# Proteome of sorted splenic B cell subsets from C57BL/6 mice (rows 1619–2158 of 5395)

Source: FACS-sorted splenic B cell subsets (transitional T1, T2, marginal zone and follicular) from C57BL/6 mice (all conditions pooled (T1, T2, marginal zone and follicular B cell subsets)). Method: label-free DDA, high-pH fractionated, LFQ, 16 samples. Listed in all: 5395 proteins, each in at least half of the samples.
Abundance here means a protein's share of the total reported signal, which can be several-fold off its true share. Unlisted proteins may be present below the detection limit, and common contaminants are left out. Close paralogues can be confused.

Gene name,Abundance (ppm),Found in
Rfc2,74,16/16
Rragc,74,16/16
Ctsh,74,16/16
Cops3,74,16/16
Prpsap1,74,16/16
Dguok,74,16/16
Pmm2,74,16/16
Nop2,74,16/16
Snrpe,73,11/16
Isoc1,73,16/16
Banf1,73,16/16
Blnk,73,16/16
U2af1,73,16/16
Spcs3,73,13/16
H1-0,73,16/16
Dync1i2,73,16/16
Kdm5a,73,16/16
Ctr9,73,16/16
Gnl3,73,16/16
Arl6ip5,73,16/16
Rnf20,73,16/16
Tbc1d1,73,16/16
Gtf3c1,73,16/16
Rrp12,72,16/16
Stap1,72,16/16
Hnrnph2,72,16/16
Foxp1,72,16/16
Pdcd6,72,16/16
Rpl7l1,72,16/16
Chmp4b,72,16/16
Utp20,72,16/16
Pelp1,72,16/16
Csde1,72,16/16
Ndufb5,72,16/16
Wdr12,71,16/16
Fam50a,71,16/16
Dbt,71,16/16
Eea1,71,16/16
Cds2,71,16/16
Nipsnap2,71,16/16
Ktn1,71,16/16
Hm13,71,16/16
Scaf8,71,16/16
Bax,71,16/16
Prkaa1,71,16/16
Gltp,71,16/16
Ptgr3,71,16/16
Aldh4a1,71,16/16
Pdlim5,71,16/16
Nop9,71,16/16
Lzic,71,16/16
Pdcd5,71,16/16
Nrbp1,71,16/16
Slc4a1ap,71,16/16
Paf1,70,16/16
Kmo,70,16/16
Haao,70,16/16
Apip,70,16/16
Hibch,70,16/16
Elp1,70,16/16
Rdh12,70,16/16
Rfx5,70,16/16
Ganc,70,16/16
Blk,70,16/16
Pdap1,70,16/16
Rrp9,70,16/16
Nup54,70,16/16
Ndufs5,70,16/16
Tbc1d15,70,16/16
Nedd8,70,16/16
Gak,69,16/16
Ipo9,69,16/16
Cobll1,69,16/16
Rbbp6,69,16/16
Eif3k,69,16/16
Ppp1cb,69,16/16
Elac2,69,16/16
Rbm28,69,16/16
Gnpda1,69,16/16
Aldh1b1,69,16/16
Zc3h14,69,16/16
Hacd3,69,16/16
Utp18,69,16/16
Isg20l2,69,16/16
Ubqln1,69,16/16
Washc2,68,16/16
Nit2,68,16/16
Erlin2,68,16/16
Aldh16a1,68,16/16
Cul1,68,16/16
Pcif1,68,16/16
Gtpbp1,68,16/16
Nup50,68,16/16
Myef2,68,16/16
Rsf1,68,16/16
Fryl,68,16/16
Pym1,68,16/16
Gsdmd,68,16/16
Ociad1,68,16/16
Tmx1,68,16/16
Riox2,68,16/16
Lsm6,68,16/16
Adprs,68,16/16
Pi4ka,67,16/16
Ndufa6,67,16/16
Cstf2t,67,16/16
Ndufs6,67,16/16
Rad50,67,16/16
Bod1l,67,16/16
Atad1,67,16/16
Kdm3b,67,16/16
Rasal3,67,16/16
Ube3a,67,16/16
Ifi35,67,16/16
Hibadh,67,16/16
Ist1,67,16/16
Ptprcap,67,16/16
Kgd4,67,16/16
Acat2,67,16/16
Rfc3,66,16/16
Mcts1,66,16/16
Supt4h1b/Supt4h1a,66,16/16
Hmgcl,66,16/16
Hspa2,66,16/16
Clasp2,66,16/16
Ppme1,66,16/16
Atp6v1e1,66,16/16
Ptrh2,66,16/16
Pbdc1,66,16/16
Pmpca,66,16/16
Slc44a2,66,16/16
Dhx38,66,16/16
Ubxn7,66,16/16
Ccdc47,66,16/16
Polr2g,66,16/16
Nudt16l1,66,16/16
Plin3,66,16/16
Kcnab2,66,16/16
Sms,66,16/16
Pfdn2,66,16/16
Fbxo22,66,16/16
Gtf2f1,66,16/16
Ssbp1,66,16/16
Taf6,66,16/16
Zranb2,66,16/16
Sec23ip,65,16/16
Pccb,65,16/16
Arfgef1,65,16/16
Adrm1,65,16/16
Tbc1d10c,65,16/16
Ap2a2,65,16/16
Mfap1b/Mfap1a,65,16/16
Pcnt,65,16/16
Smc6,65,16/16
Pnpt1,65,16/16
Aimp2,65,16/16
Cpox,65,16/16
Tes,65,16/16
Vps25,65,16/16
Vwa5a,65,16/16
Dpp4,65,16/16
Ogfr,65,16/16
Smc4,65,15/16
Necap2,65,16/16
Ndufa12,64,16/16
Washc5,64,16/16
Arfgap2,64,16/16
Flnb,64,15/16
Ralgps2,64,16/16
Ccdc12,64,16/16
Mapk14,64,16/16
Ubr5,64,16/16
Smc5,64,16/16
Nmi,64,16/16
Tubg1/Tubg2,64,16/16
Cnot9,64,16/16
Trmt2a,64,16/16
Jak1,64,16/16
Eif2a,64,16/16
Ndufb7,64,16/16
Cwc22,64,16/16
Ints7,63,16/16
Ly9,63,16/16
Cd48,63,16/16
Thumpd3,63,16/16
Acsl5,63,16/16
Exosc9,63,16/16
H2-DMa,63,13/16
Bcl11a,63,16/16
Terf2,63,16/16
Dnajc2,63,16/16
Exosc8,63,16/16
Decr1,63,16/16
Eml3,62,16/16
Wdr36,62,16/16
Sgta,62,16/16
Arhgef18,62,16/16
Mif,62,16/16
Irf5,62,16/16
Ppil4,62,16/16
Pdxk,62,16/16
Ubxn1,62,16/16
Ddx41,62,16/16
Dera,62,16/16
Ripk3,62,16/16
Atp5pf,62,16/16
Dcun1d1,62,16/16
Jpt1,62,16/16
Nvl,62,16/16
Tm9sf3,62,16/16
Sf3b4,62,16/16
Nedd9,62,16/16
Sh3glb1,62,16/16
Nelfa,62,16/16
Scaf11,61,16/16
Exosc2,61,16/16
Dbi,61,16/16
Nop16,61,16/16
Hbb-b1/Hbb-b2,61,16/16
Tmed7,61,16/16
Nop10,61,16/16
H2bc7,61,10/16
Mettl3,61,16/16
Rfc4,61,16/16
Ctps1,61,16/16
Chd8,61,16/16
Birc6,61,16/16
Ap1g2,61,16/16
Dhfr,61,16/16
Ppil1,61,16/16
Bag6,61,16/16
Sepsecs,61,15/16
Babam2,61,16/16
Map1s,61,16/16
Kynu,61,15/16
Cirbp,61,16/16
Utp15,61,16/16
Ankrd13a,61,16/16
Srbd1,61,16/16
Mark2,60,16/16
Dnajb1,60,16/16
Cryl1,60,16/16
Pacs1,60,16/16
Cd79b,60,16/16
Ppil2,60,16/16
Nup188,60,16/16
Tra2a,60,16/16
Hnrnph3,60,16/16
Arhgap9,60,16/16
Rfc1,60,16/16
Rftn1,60,16/16
Arhgap15,60,16/16
Ppie,60,16/16
Naxe,60,16/16
Ebf1/Ebf3,60,16/16
Abi3,59,16/16
Zmynd8,59,16/16
Ptprj,59,16/16
Psat1,59,16/16
Osgep,59,16/16
Lrrc7,59,12/16
Acox3,59,16/16
Adgre5,59,16/16
Csnk1a1,59,16/16
Hdac2,59,16/16
Rps29,59,16/16
Eml2,59,16/16
Shmt1,59,16/16
Ccm2,59,16/16
Iws1,59,16/16
Mpp1,59,16/16
Rps27l,59,16/16
Stim1,59,16/16
Samd9l,59,16/16
Gfpt1,59,16/16
Spcs1,59,16/16
Tsr1,59,16/16
Vbp1,59,16/16
Pepd,59,16/16
Morf4l1,59,16/16
Taok3,59,16/16
Akr1b10,59,16/16
Thoc5,59,16/16
Aak1,59,16/16
Gpkow,59,16/16
Parn,58,16/16
Scly,58,16/16
Fxr1,58,16/16
Psmd9,58,16/16
Virma,58,16/16
Rtn4,58,16/16
Asrgl1,58,16/16
Kdm1a,58,16/16
Ppp2r5d,58,16/16
Fip1l1,58,16/16
Atp5f1e,58,13/16
Ppp4c,58,16/16
Drg2,58,16/16
Ccnk,58,16/16
Abcf2,58,16/16
Kpna1,58,16/16
Wdr3,57,16/16
Rab3gap2,57,16/16
Rer1,57,16/16
Arhgap27,57,16/16
Tuba1a/Tuba3a,57,16/16
Epb41,57,16/16
Gapvd1,57,16/16
Larp1,57,16/16
Vps35l,57,16/16
Nae1,57,16/16
Nudt5,57,16/16
Metap2,57,16/16
Znf326,57,16/16
Bacc1,56,16/16
Zcchc8,56,16/16
Tiprl,56,16/16
Pik3c3,56,16/16
Abracl,56,16/16
Cdk9,56,16/16
Gclc,56,16/16
Ncapd2,56,12/16
Cdipt,56,16/16
Pgm2l1,56,16/16
Picalm,56,16/16
Myo5a,56,16/16
Toe1,56,16/16
Vps16,56,16/16
Acsl1,56,16/16
Pik3r1,56,16/16
Rab3gap1,56,16/16
Pik3cd,55,16/16
Rpp30,55,16/16
Scamp3,55,16/16
Ppp6c,55,16/16
Gstm1,55,16/16
Vps36,55,16/16
Limd1,55,16/16
Pus1,55,16/16
Ash2l,55,16/16
Smarcd1,55,16/16
Nek9,55,16/16
Mdc1,55,16/16
Sirt7,55,16/16
Trir,55,16/16
Gstt2,55,16/16
Trim33,55,16/16
Pdlim2,54,16/16
Elob,54,16/16
Stk26,54,16/16
Qki,54,16/16
Ppp2r5a,54,16/16
Smpd4,54,16/16
Rnf40,54,16/16
Stk17b,54,16/16
Fcer2,54,10/16
Ndufs7,54,16/16
Ric8a,54,16/16
Kras,54,16/16
Vps39,54,16/16
Ctsa,54,16/16
Arf4,54,16/16
Ncor1,54,16/16
Strip1,54,16/16
Plekho2,54,16/16
Fkbp2,53,16/16
Preb,53,16/16
Mad1l1,53,16/16
Nelfb,53,16/16
Rbm42,53,16/16
Ass1,53,16/16
Slc25a20,53,16/16
Nt5c2,53,16/16
Q9D937,53,16/16
Tbcd,53,16/16
Ankle2,53,16/16
Exosc5,53,16/16
Slc25a1,53,16/16
Rap2c,53,16/16
Champ1,53,16/16
Inpp5k,53,16/16
Mpst,53,16/16
Tfg,53,16/16
Dpp9,53,16/16
Pycr3,53,16/16
Snrpf,52,16/16
Wdr33,52,16/16
Dennd3,52,16/16
Psme4,52,16/16
Lims1,52,16/16
Lpcat1,52,16/16
Btaf1,52,16/16
Sypl1,52,16/16
Rnf114,52,16/16
Atg3,52,16/16
Glrx,52,16/16
Rnaseh2a,52,16/16
Rab5b,52,16/16
Pigs,52,16/16
S100a13,52,16/16
Gtf3c4,52,16/16
Bach2,52,15/16
Utp14a,52,16/16
Ssu72,52,16/16
Naa50,52,16/16
Nisch,52,16/16
Gmfb,52,16/16
Cdkn1b,52,16/16
Aaas,52,16/16
Tsfm,51,16/16
Wdr75,51,16/16
Inpp5f,51,16/16
Krr1,51,16/16
Rtn3,51,16/16
Wdr46,51,16/16
Ddx27,51,16/16
Cyth1,51,16/16
Cdc23,51,16/16
Esyt2,51,16/16
Ensa,51,16/16
Nop14,51,16/16
Atp6v1h,51,16/16
Phpt1,51,16/16
Parvg,51,16/16
Capn2,51,16/16
Tex10,51,16/16
Nomo1,51,16/16
Gabarapl2,51,16/16
Lrch1,51,16/16
Sec24b,51,16/16
Acap2,51,16/16
Timm13,51,16/16
Ptgr2,51,16/16
Mrto4,51,16/16
Creb1,51,16/16
Srp14,51,16/16
Cnpy3,51,16/16
Agps,51,16/16
Dhx36,50,16/16
Terf2ip,50,16/16
Clpp,50,16/16
Ankhd1,50,16/16
Atp6v1c1,50,16/16
Dimt1,50,16/16
Vps11,50,16/16
Drap1,50,16/16
Ppm1a,50,16/16
Nup88,50,16/16
Carmil2,50,16/16
Dcp1a,50,16/16
Gnai3,50,16/16
Pde2a,50,12/16
Bag1,50,16/16
Ndufa11,50,16/16
Map2k6,50,16/16
Ostc,50,16/16
Foxk1,50,16/16
Qrich1,50,16/16
Paxbp1,50,16/16
Nrf1,50,16/16
Usp15,50,16/16
Czib,50,16/16
Bcl2l13,50,16/16
Exosc6,50,16/16
Armc10,50,16/16
Naxd,49,16/16
Htra2,49,16/16
Ahcyl2,49,16/16
Ylpm1,49,16/16
Btf3l4,49,16/16
Exosc1,49,16/16
Gbp6,49,16/16
Prpf38a,49,16/16
Lrrk2,49,16/16
Sec63,49,16/16
Phf3,49,16/16
Pus7,49,16/16
Mccc1,49,16/16
Tmem109,49,16/16
Znf592,49,16/16
Sbno1,49,16/16
Lamtor3,49,16/16
Gatd1,49,16/16
Golga3,49,16/16
Stat2,49,16/16
Agfg1,49,16/16
Def6,48,16/16
Ndufb9,48,16/16
Ppp4r2,48,16/16
Rfx1,48,16/16
Dnajc11,48,16/16
Spin1,48,16/16
Sp140,48,16/16
Sh3bp1,48,16/16
Scaf4,48,16/16
Phf6,48,16/16
Ttll12,48,16/16
Wdr18,48,16/16
Nosip,48,16/16
Tbcb,48,16/16
Atp6v1g1,48,16/16
Tmed2,48,16/16
Ermp1,48,16/16
Ilvbl,48,16/16
Tcirg1,48,16/16
Wdr77,48,16/16
Ptpn2,48,16/16
Lsm8,48,16/16
Pum2,48,16/16
Rbm4,48,16/16
Lnpk,47,16/16
Mthfs,47,16/16
Dffb,47,16/16
Mtpn,47,16/16
Dhx30,47,16/16
Prkag1,47,16/16
Alad,47,16/16
Exosc4,47,16/16
Nup37,47,16/16
Pogz,47,16/16
Wnk1,47,16/16
Msi2,47,16/16
Bak1,47,16/16
Fkbp8,47,16/16
H2-Q7/H2-Q9,47,16/16
Eif4g3,47,16/16
Casp3,47,16/16
Rraga/Rragb,47,16/16
Surf4,47,16/16
Tapt1,47,16/16
Irf2bpl,46,16/16
Elp2,46,16/16
Smarca2,46,16/16
Arl1,46,16/16
Gm2a,46,16/16
Pip4k2a,46,16/16
Mcmbp,46,16/16
Tfrc,46,16/16
Dmap1,46,16/16
Gne,46,16/16